## Effect of ADAM17-blocking antibody on the cell surface of human fibroblasts infected with UL148/UL148D-deleted cytomegalovirus

Telomerase-immortalized human foreskin fibroblasts were infected for 72 h with HCMV Merlin lacking UL148 and UL148D, a mutant that leaves the sheddase ADAM17 active at the surface. One set was treated for the final 24 h with D1(A12), an antibody that binds and blocks ADAM17, and compared with untreated infected cells. Surface glycoproteins were biotinylated and captured before analysis.

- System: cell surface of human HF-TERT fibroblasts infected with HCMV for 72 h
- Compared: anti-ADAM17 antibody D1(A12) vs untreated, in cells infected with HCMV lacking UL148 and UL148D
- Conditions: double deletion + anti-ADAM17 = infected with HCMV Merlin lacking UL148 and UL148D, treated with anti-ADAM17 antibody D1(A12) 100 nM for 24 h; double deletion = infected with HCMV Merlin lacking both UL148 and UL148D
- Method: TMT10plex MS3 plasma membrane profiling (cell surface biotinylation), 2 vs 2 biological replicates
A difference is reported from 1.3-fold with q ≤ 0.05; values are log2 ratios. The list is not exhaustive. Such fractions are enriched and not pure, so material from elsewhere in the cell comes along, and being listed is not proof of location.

Of 1715 proteins compared, 7 were higher and 2 lower in “double deletion + anti-ADAM17” than in “double deletion”.

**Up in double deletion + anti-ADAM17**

| gene | accession | description | organism | log2 fold change | q |
| --- | --- | --- | --- | --- | --- |
| NRG1 | Q02297 | Pro-neuregulin-1, membrane-bound isoform | Homo sapiens | +2.4 | 0.006 |
| TNFRSF1B | P20333 | Tumor necrosis factor receptor superfamily member 1B | Homo sapiens | +2.2 | 0.006 |
| UL8 | Q6SWC2 | Membrane glycoprotein UL8 | Human cytomegalovirus | +1.8 | 0.03 |
| UL7 | Q6SWC3 | CEACAM1-like protein UL7 | Human cytomegalovirus | +1.8 | 0.03 |
| JAG1 | P78504 | Protein jagged-1 | Homo sapiens | +1.5 | 0.01 |
| NEO1 | Q92859 | Neogenin | Homo sapiens | +1.5 | 0.01 |
| PROCR | Q9UNN8 | Endothelial protein C receptor | Homo sapiens | +1.3 | 0.03 |

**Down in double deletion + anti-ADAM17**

| gene name | accession | description | log2 fold change | q |
| --- | --- | --- | --- | --- |
| ADAM17 | P78536 | Disintegrin and metalloproteinase domain-containing protein 17 | -1.5 | 0.02 |
| SERPINE2 | P07093 | Glia-derived nexin | -0.9 | 0.05 |

Proteins that rise with the blocking antibody are ADAM17 substrates or candidates, including neuregulin-1, TNFR2, jagged-1, neogenin, the protein C receptor and the viral glycoproteins UL8 and UL7. Surface ADAM17 itself falls after antibody treatment, which agrees with antibody-induced loss of the enzyme from the cell surface.